RNF141 – RING finger protein 141 in Homo sapiens [Q8WVD5]

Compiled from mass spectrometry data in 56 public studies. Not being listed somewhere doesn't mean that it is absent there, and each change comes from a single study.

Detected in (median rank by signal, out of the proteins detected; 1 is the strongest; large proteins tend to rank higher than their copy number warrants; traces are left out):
- SW1463 cells | rank 2800 of 8600 (1 study)
- iPSC-derived dopaminergic neurons | rank 3000 of 8800 (1 study)
- prefrontal cortex | rank 3800 of 8500 (1 study)
- substantia nigra | rank 3000 of 5000 (2 studies, 2700 to 3200)
- hippocampus | rank 2900 of 4800 (1 study)
- temporal cortex | rank 3100 of 4800 (2 studies, 3000 to 3200)
- cerebral cortex | rank 3600 of 6100 (2 studies, 3500 to 3600)
- cerebral organoids | rank 4200 of 7800 (1 study)
- SW480 cells | rank 4500 of 8500 (1 study)
- sperm | rank 4000 of 6800 (2 studies, 2700 to 5400)
- testis | rank 3800 of 5700 (1 study)
- HCT116 cells | rank 4500 of 7800 (7 studies, 2800 to 5700)
- HAP1 cells | rank 4900 of 8600 (3 studies, 3300 to 6000)
- prostate cancer organoids | rank 4500 of 7100 (1 study)
- esophagus | rank 4100 of 6000 (1 study)
- A549 cells | rank 4700 of 7700 (4 studies, 3300 to 6300)
- SH-SY5Y cells | rank 5000 of 8400 (1 study)
- U937 cells | rank 5000 of 7300 (1 study)
- HEK293 cells | rank 5400 of 8200 (1 study)
- NCI-H660 cells | rank 6000 of 9500 (1 study)
- SK-MEL-28 cells | rank 7600 of 11000 (1 study)

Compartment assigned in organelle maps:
- cytosol, including cytoskeleton (UniProt gives membrane) | MCF7 cells
- cytosol (UniProt gives membrane) | HEK293 cells

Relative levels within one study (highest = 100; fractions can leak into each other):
- SK-BR-3 cells 100, HCC1954 cells 58, LCC2 cells 57, MCF7 cells 53, down to HCC70 cells 34
- HCC1419 cells 100, BT-20 cells 76, T47D cells 74, HCC1143 cells 67, down to SUM149PT cells 44
- SUM185PE cells 100, MDA-MB-231 cells 55, HCC2157 cells 54, HCC1599 cells 48, down to BT-549 cells 43
- COG-LL-355h cells 100, REH cells 77, MHH-CALL-4 cells 70, COG-LL-317 cells 55, down to MHH-CALL-3 cells 27

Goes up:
- BRG1 knockout after 8 months vs early time point — human HCT116 colorectal cancer cells — 1.5× (n=2)
- 10 mM FAC with copper vs untreated — human Huh7 hepatoma cells — 1.5× (n=4)
- Inflachromene (5 days) vs untreated — proliferative early-passage human IMR90 lung fibroblasts — 2.1× (n=3)
- DMAG-17 (3 days) vs untreated — proliferative early-passage human IMR90 lung fibroblasts — 1.7× (n=3)
- day 17 of differentiation vs day 0 — human induced pluripotent stem cells differentiated into keratinocytes in culture — 2.1× (n=5)
- imatinib-resistant ImR vs parental K562, both drug-free — human K562 chronic myeloid leukemia cells and their imatinib-resistant derivative ImR — 1.7× (n=4)
- EZH2 inhibitor vs DMSO — human OCI-Ly7 diffuse large B cell lymphoma cells — 1.6× (n=4)
- EZH2 inhibitor vs DMSO — human OCI-Ly8 diffuse large B cell lymphoma cells — 1.7× (n=4)
- DOT1L inhibitor plus EZH2 inhibitor vs DMSO — human OCI-Ly8 diffuse large B cell lymphoma cells — 1.6× (n=4)
- day 8 vs day 0 of neuronal induction, 2D culture — human ReNcell neural stem cells differentiated into neurons — 2.2× (n=2)
- day 18 vs day 0 of neuronal induction, 2D culture — human ReNcell neural stem cells differentiated into neurons — 2.3× (n=2)
- EZH2 inhibitor vs DMSO — human SU-DHL-6 diffuse large B cell lymphoma cells — 1.7× (n=4)

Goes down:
- EBV infection (7 days) vs uninfected — primary B cells isolated from human peripheral blood and cultured — 1.8× (n=3)
- EBV infection (14 days) vs uninfected — primary B cells isolated from human peripheral blood and cultured — 2× (n=3)
- EBV infection (28 days) vs uninfected — primary B cells isolated from human peripheral blood and cultured — 2× (n=3)
- TGFB1 (10 ng/mL, 48 h) vs untreated — human HCCLM3 hepatocellular carcinoma cells — 3× (n=3)
- auxin-induced UPF1 depletion (24 h) vs DMSO — human HCT116 cells with auxin-inducible degron-tagged UPF1 — 1.7× (n=4)
- chronic heat stress 39 °C for 4 days vs 37 °C, wild type — human HEK293T cells — 2.2× (n=3)
- day 8 vs day 0 of neuronal differentiation — H9 human embryonic stem cells differentiating into induced neurons by NGN2 induction — 1.3× (n=2)
- day 12 vs day 0 of neuronal differentiation — H9 human embryonic stem cells differentiating into induced neurons by NGN2 induction — 1.4× (n=2)
- passage 0 vs day 17 of differentiation — human induced pluripotent stem cells differentiated into keratinocytes in culture — 2× (n=5)
- day 11 of differentiation vs day 0 iPSCs — human Ff-I01 iPSCs differentiated into hepatocyte-like cells in 2D culture — 2.5× (n=3)
- day 13 of differentiation vs day 0 iPSCs — human Ff-I01 iPSCs differentiated into hepatocyte-like cells in 2D culture — 3.1× (n=3)
- day 17 of differentiation vs day 0 iPSCs — human Ff-I01 iPSCs differentiated into hepatocyte-like cells in 2D culture — 4.7× (n=2)
- day 21 of differentiation vs day 0 iPSCs — human Ff-I01 iPSCs differentiated into hepatocyte-like cells in 2D culture — 2.6× (n=3)
- IFN-γ (24 h) vs no IFN-γ, both with negative control siRNA — human NCI-H1944 lung adenocarcinoma cells — 1.3× (n=3)
- IFN-γ (24 h) vs no IFN-γ, both with PTP4A1 siRNA — human NCI-H1944 lung adenocarcinoma cells — 1.5× (n=3)
- 100 nM IMP1088 for 18 h vs DMSO — membrane proteins enriched by Triton X-114 phase separation from human P493-6 cells — 2× (n=4)
- olaparib plus abiraterone (24 h) vs untreated — patient-derived organoids from metastatic prostate cancer (line B110L) — 2.1× (n=2)
- olaparib plus abiraterone vs olaparib alone (24 h) — patient-derived organoids from metastatic prostate cancer (line B110L) — 2.1× (n=2)
- 48 h after enzymatic dissociation vs undissociated monolayer — human induced pluripotent stem cell-derived retinal pigment epithelium monolayers — 1.4× (n=3)
- 10 µM TBBPA vs DMSO (8 days) — in vitro differentiated human SGBS adipocytes — 1.7× (n=4)